## Rab5-interacting protein (CELE_F44E7.9) in Caenorhabditis elegans [O16254]

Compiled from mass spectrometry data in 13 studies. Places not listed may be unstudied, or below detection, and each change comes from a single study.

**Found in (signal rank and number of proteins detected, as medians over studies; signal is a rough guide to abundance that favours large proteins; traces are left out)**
• whole body [rank 1500 of 5100 (4 studies, 1100 to 2100)]
• whole organism [rank 1700 of 5100 (3 studies, 960 to 1900)]
• intestine [rank 1200 of 2100 (1 study)]
• gonad [rank 1700 of 2700 (1 study)]
• larva [rank 1900 of 3300 (1 study)]
• whole animal [rank 2600 of 5500 (2 studies, 2300 to 3000)]
• young adult [rank 3700 of 5400 (1 study)]

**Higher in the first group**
• day 5 vs day 1 of adulthood, wild type [whole adult C. elegans worms]: 1.5x (n=4)
• day 15 vs day 1 of adulthood, wild type [whole adult C. elegans worms]: 2.9x (n=4)

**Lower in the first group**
• UV-B (60 mJ/cm2, 6 h) vs mock treatment [whole L1 larvae of Caenorhabditis elegans (wild type N2)]: 1.8x (n=5)

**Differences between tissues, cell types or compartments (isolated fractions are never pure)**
• gonad vs intestine, single-worm tissue [Caenorhabditis elegans]: 2.4x lower (n=6)
• gonad vs intestine, tissue pooled from five worms [Caenorhabditis elegans]: 3.9x lower (n=4)
• gonad vs intestine [Caenorhabditis elegans]: 3.6x lower (n=3)